## coa6 (cytochrome c oxidase assembly factor 6 homolog (S. cerevisiae)) in Danio rerio

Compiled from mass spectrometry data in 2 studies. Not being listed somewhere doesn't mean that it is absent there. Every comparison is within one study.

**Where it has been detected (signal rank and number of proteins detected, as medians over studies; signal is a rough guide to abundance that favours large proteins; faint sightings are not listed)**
embryo [#1400 of 3800 (1 study)]
atrium [#1900 of 5300 (1 study)]
ventricle [#2000 of 5000 (1 study)]